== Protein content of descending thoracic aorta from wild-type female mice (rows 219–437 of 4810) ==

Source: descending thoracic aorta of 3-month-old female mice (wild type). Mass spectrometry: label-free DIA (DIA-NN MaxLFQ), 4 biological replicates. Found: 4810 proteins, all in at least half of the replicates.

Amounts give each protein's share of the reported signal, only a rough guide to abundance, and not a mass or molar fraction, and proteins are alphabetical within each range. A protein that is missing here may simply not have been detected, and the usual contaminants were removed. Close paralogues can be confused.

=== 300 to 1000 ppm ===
• Acads – Short-chain specific acyl-CoA dehydrogenase, mitochondrial
• Acadvl – Very long-chain specific acyl-CoA dehydrogenase, mitochondrial
• Ace – Angiotensin-converting enzyme
• Acly – ATP-citrate synthase
• Acot2 – Acyl-coenzyme A thioesterase 2, mitochondrial
• Acp1 – Low molecular weight phosphotyrosine protein phosphatase
• Acp6 – Lysophosphatidic acid phosphatase type 6
• Adk – Adenosine kinase
• Ahsg – Alpha-2-HS-glycoprotein
• Ak2 – Adenylate kinase 2, mitochondrial
• Ak3 – GTP:AMP phosphotransferase AK3, mitochondrial
• Aldh6a1 – Methylmalonate-semialdehyde/malonate-semialdehyde dehydrogenase [acylating], mitochondrial
• Anpep – Aminopeptidase N
• Anxa3 – Annexin A3
• Anxa4 – Annexin A4
• Ap2s1 – AP-2 complex subunit sigma
• Arf2 – ADP-ribosylation factor 2
• Arpc3 – Actin-related protein 2/3 complex subunit 3
• Arpc4 – Actin-related protein 2/3 complex subunit 4
• Arpc5 – Actin-related protein 2/3 complex subunit 5
• Atic – Bifunctional purine biosynthesis protein ATIC
• Atox1 – Copper transport protein ATOX1
• Atp1a1 – Sodium/potassium-transporting ATPase subunit alpha-1
• Atp5f1c – ATP synthase F(1) complex subunit gamma, mitochondrial
• Atp5f1d – ATP synthase F(1) complex subunit delta, mitochondrial
• Atp5pf – ATP synthase peripheral stalk subunit F6, mitochondrial
• Bcam – Basal cell adhesion molecule
• Calu – Calumenin
• Canx – Calnexin
• Capn2 – Calpain-2 catalytic subunit
• Capns1 – Calpain small subunit 1
• Capza1 – F-actin-capping protein subunit alpha-1
• Cast – Calpastatin
• Cavin2 – Caveolae-associated protein 2
• Cd34 – Hematopoietic progenitor cell antigen CD34
• Cd9 – CD9 antigen
• Cdh13 – Cadherin-13
• Clic1 – Chloride intracellular channel protein 1
• Clta – Clathrin light chain A
• Cltc – Clathrin heavy chain 1
• Cnn2 – Calponin-2
• Cnn3 – Calponin-3
• Col15a1 – Collagen alpha-1(XV) chain
• Col24a1 – Collagen alpha-1(XXIV) chain
• Cox7c – Cytochrome c oxidase subunit 7C, mitochondrial
• Cstb – Cystatin-B
• Ctsb – Cathepsin B
• Cyc1 – Cytochrome c1, heme protein, mitochondrial
• Ddah2 – Putative hydrolase DDAH2
• Dync1h1 – Cytoplasmic dynein 1 heavy chain 1
• Eci1 – Enoyl-CoA delta isomerase 1, mitochondrial
• Eef1d – Elongation factor 1-delta
• Eef1g – Elongation factor 1-gamma
• Eef2 – Elongation factor 2
• Eif4a1 – Eukaryotic initiation factor 4A-I
• Entpd1 – Ectonucleoside triphosphate diphosphohydrolase 1
• Epb41l2 – Band 4.1-like protein 2
• Ephx1 – Epoxide hydrolase 1
• Etfdh – Electron transfer flavoprotein-ubiquinone oxidoreductase, mitochondrial
• Fabp3 – Fatty acid-binding protein, heart
• Fhl3 – Four and a half LIM domains protein 3
• Fmo1 – Flavin-containing monooxygenase 1
• Fn1 – Fibronectin
• Ftl1 – Ferritin light chain 1
• Gatd3 – Glutamine amidotransferase-like class 1 domain-containing protein 3, mitochondrial
• Gdi2 – Rab GDP dissociation inhibitor beta
• Glo1 – Lactoylglutathione lyase
• Glud1 – Glutamate dehydrogenase 1, mitochondrial
• Glul – Glutamine synthetase
• Gmppa – Mannose-1-phosphate guanylyltransferase regulatory subunit alpha
• Gnb1 – Guanine nucleotide-binding protein G(I)/G(S)/G(T) subunit beta-1
• Gng12 – Guanine nucleotide-binding protein G(I)/G(S)/G(O) subunit gamma-12
• Got2 – Aspartate aminotransferase, mitochondrial
• Gpd2 – Glycerol-3-phosphate dehydrogenase, mitochondrial
• Gpx1 – Glutathione peroxidase 1
• Gpx3 – Glutathione peroxidase 3
• Gsk3b – Glycogen synthase kinase-3 beta
• H2az1/H2az2 – Histone H2A.Z
• Hars1 – Histidine--tRNA ligase, cytoplasmic
• Hnrnpab – Heterogeneous nuclear ribonucleoprotein A/B
• Hnrnpd – Heterogeneous nuclear ribonucleoprotein D0
• Hnrnpk – Heterogeneous nuclear ribonucleoprotein K
• Hnrnpu – Heterogeneous nuclear ribonucleoprotein U
• Hpx – Hemopexin
• Hsp90aa1 – Heat shock protein HSP 90-alpha
• Hspa1a – Heat shock 70 kDa protein 1A
• Hspa9 – Stress-70 protein, mitochondrial
• Hspb7 – Heat shock protein beta-7
• Hspd1 – 60 kDa heat shock protein, mitochondrial
• Idh2 – Isocitrate dehydrogenase [NADP], mitochondrial
• Idh3b – Isocitrate dehydrogenase
• Igkc – Immunoglobulin kappa constant
• Ilk – Scaffold protein ILK
• Impa1 – Inositol monophosphatase 1
• Itga8 – Integrin alpha-8
• Itgb1 – Integrin beta-1
• Lama2 – Laminin subunit alpha-2
• Lasp1 – LIM and SH3 domain protein 1
• Ldb3 – LIM domain-binding protein 3
• Ldhb – L-lactate dehydrogenase B chain
• Lims2 – LIM and senescent cell antigen-like-containing domain protein 2
• Lmnb1 – Lamin-B1
• Lmod1 – Leiomodin-1
• Mcam – Cell surface glycoprotein MUC18
• Me1 – NADP-dependent malic enzyme
• Mfge8 – Lactadherin
• Msrb3 – Methionine-R-sulfoxide reductase B3, mitochondrial
• Mtatp8 – ATP synthase F(0) complex subunit 8
• Myh9 – Myosin-9
• Myl12b – Myosin regulatory light chain 12B
• Myo1c – Unconventional myosin-Ic
• Ndrg2 – Protein NDRG2
• Ndufa13 – NADH dehydrogenase [ubiquinone] 1 alpha subcomplex subunit 13
• Ndufa8 – NADH dehydrogenase [ubiquinone] 1 alpha subcomplex subunit 8
• Ndufb4 – NADH dehydrogenase [ubiquinone] 1 beta subcomplex subunit 4
• Ndufv2 – NADH dehydrogenase [ubiquinone] flavoprotein 2, mitochondrial
• Npepps – Puromycin-sensitive aminopeptidase
• Nptn – Neuroplastin
• Oat – Ornithine aminotransferase, mitochondrial
• Ogdh – 2-oxoglutarate dehydrogenase complex component E1
• Oxct1 – Succinyl-CoA:3-ketoacid coenzyme A transferase 1, mitochondrial
• Park7 – Parkinson disease protein 7 homolog
• Parva – Alpha-parvin
• Pawr – PRKC apoptosis WT1 regulator protein
• Pdia6 – Protein disulfide-isomerase A6
• Pdlim3 – PDZ and LIM domain protein 3
• Pgk1 – Phosphoglycerate kinase 1
• Postn – Periostin
• Ppib – Peptidyl-prolyl cis-trans isomerase B
• Ppp1r12a – Protein phosphatase 1 regulatory subunit 12A
• Ppp1r14a – Protein phosphatase 1 regulatory subunit 14A
• Prdx5 – Peroxiredoxin-5, mitochondrial
• Prdx6 – Peroxiredoxin-6
• Ptma – Prothymosin alpha
• Pura – Transcriptional activator protein Pur-alpha
• Pygm – Glycogen phosphorylase, muscle form
• Pzp – Pregnancy zone protein
• Rab11b – Ras-related protein Rab-11B
• Rab14 – Ras-related protein Rab-14
• Rac1 – Ras-related C3 botulinum toxin substrate 1
• Ran – GTP-binding nuclear protein Ran
• Rbfox2 – RNA binding protein fox-1 homolog 2
• Rcn3 – Reticulocalbin-3
• Reep5 – Receptor expression-enhancing protein 5
• Rhoa – Transforming protein RhoA
• Rnh1 – Ribonuclease inhibitor
• Rpl22 – Large ribosomal subunit protein eL22
• Rplp2 – Large ribosomal subunit protein P2
• Rps12 – Small ribosomal subunit protein eS12
• Rps14 – Small ribosomal subunit protein uS11
• Rps19 – Small ribosomal subunit protein eS19
• Rps20 – Small ribosomal subunit protein uS10
• Rps3 – Small ribosomal subunit protein uS3
• Rpsa – Small ribosomal subunit protein uS2
• Rtn3 – Reticulon-3
• Rtn4 – Reticulon-4
• S100a4 – Protein S100-A4
• Sdha – Succinate dehydrogenase [ubiquinone] flavoprotein subunit, mitochondrial
• Sdhb – Succinate dehydrogenase [ubiquinone] iron-sulfur subunit, mitochondrial
• Selenbp1 – Methanethiol oxidase
• Serpina1b – Alpha-1-antitrypsin 1-2
• Serpinb6 – Serpin B6
• Sh3bgrl – Adapter Sh3bgrl
• Sh3bgrl3 – SH3 domain-binding glutamic acid-rich-like protein 3
• Slc25a5 – ADP/ATP translocase 2
• Slmap – Sarcolemmal membrane-associated protein
• Sod2 – Superoxide dismutase [Mn], mitochondrial
• Spr – Sepiapterin reductase
• Sptbn1 – Spectrin beta chain, non-erythrocytic 1
• Srsf6 – Serine/arginine-rich splicing factor 6
• Stat3 – Signal transducer and activator of transcription 3
• Sucla2 – Succinate--CoA ligase [ADP-forming] subunit beta, mitochondrial
• Taldo1 – Transaldolase
• Tgfbi – Transforming growth factor-beta-induced protein ig-h3
• Thy1 – Thy-1 membrane glycoprotein
• Tmed10 – Transmembrane emp24 domain-containing protein 10
• Tmem109 – Voltage-gated monoatomic cation channel TMEM109
• Tmpo – Lamina-associated polypeptide 2, isoforms beta/delta/epsilon/gamma
• Tns2 – Tensin-2
• Trip6 – Thyroid receptor-interacting protein 6
• Ttr – Transthyretin
• Tubb2b – Tubulin beta-2B chain
• Tufm – Elongation factor Tu, mitochondrial
• Ube2n – Ubiquitin-conjugating enzyme E2 N
• Ube2v2 – Ubiquitin-conjugating enzyme E2 variant 2
• Uqcrb – Cytochrome b-c1 complex subunit 7
• Uqcrc2 – Cytochrome b-c1 complex subunit 2, mitochondrial
• Uqcrfs1 – Cytochrome b-c1 complex subunit Rieske, mitochondrial
• Vat1 – Synaptic vesicle membrane protein VAT-1 homolog
• Vcp – Transitional endoplasmic reticulum ATPase
• Ywhab – 14-3-3 protein beta/alpha
• Ywhah – 14-3-3 protein eta

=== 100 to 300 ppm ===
• Abracl – Costars family protein ABRACL
• Adh1 – Alcohol dehydrogenase 1
• Aqp1 – Aquaporin-1
• Banf1 – Barrier-to-autointegration factor
• Cav2 – Caveolin-2
• Clic4 – Chloride intracellular channel protein 4
• Crip2 – Cysteine-rich protein 2
• Ehd4 – EH domain-containing protein 4
• Fga – Fibrinogen alpha chain
• Flot1 – Flotillin-1
• Ganab – Neutral alpha-glucosidase AB
• Grhpr – Glyoxylate reductase/hydroxypyruvate reductase
• haemaglobin – Isoform of P01942, Alpha globin 1
• Hibadh – 3-hydroxyisobutyrate dehydrogenase, mitochondrial
• Hnrnpl – Heterogeneous nuclear ribonucleoprotein L
• Idh1 – Isocitrate dehydrogenase [NADP] cytoplasmic
• Mtpn – Myotrophin
• Ndufs1 – NADH-ubiquinone oxidoreductase 75 kDa subunit, mitochondrial
• Ndufs5 – NADH dehydrogenase [ubiquinone] iron-sulfur protein 5
• Pgrmc1 – Membrane-associated progesterone receptor component 1
• Ppp1cb – Serine/threonine-protein phosphatase PP1-beta catalytic subunit
• Psap – Prosaposin
• Rpl11 – Large ribosomal subunit protein uL5
• Rps4x – Small ribosomal subunit protein eS4
• Serpina3k – Serine protease inhibitor A3K
• Slc25a20 – Mitochondrial carnitine/acylcarnitine carrier protein
• Vapa – Vesicle-associated membrane protein-associated protein A